# guaA (GMP synthase [glutamine-hydrolyzing]) in Pseudomonas aeruginosa

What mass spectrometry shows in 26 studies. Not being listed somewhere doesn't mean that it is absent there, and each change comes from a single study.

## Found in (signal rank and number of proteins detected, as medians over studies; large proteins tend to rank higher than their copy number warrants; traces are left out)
- cultured cells (Pseudomonas aeruginosa with Pseudomonas phage WCHPA-P1); no. 88 of 3400 (1 study)
- cultured cells (Pseudomonas aeruginosa with Pseudomonas phage phiKZ); no. 140 of 3000 (2 studies, 130 to 140)
- cultured cells; no. 160 of 2600 (21 studies, middle half 140 to 200)
- intracellular in epithelial cells (Pseudomonas aeruginosa with Homo sapiens); no. 330 of 4200 (1 study)
- pellicle biofilm; no. 540 of 1800 (1 study)

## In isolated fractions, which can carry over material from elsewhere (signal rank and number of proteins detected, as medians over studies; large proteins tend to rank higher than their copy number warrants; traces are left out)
- cultured cells, cell surface; no. 58 of 930 (1 study)
- cultured cells, soluble fraction; no. 170 of 2200 (1 study)
- cultured cells, membranes; no. 450 of 3600 (1 study)

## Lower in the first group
- carbenicillin (4 h) vs untreated 4 h control [Pseudomonas aeruginosa clinical isolate LESB58 grown in cation-adjusted Mueller-Hinton broth]: 1.5× (n=4)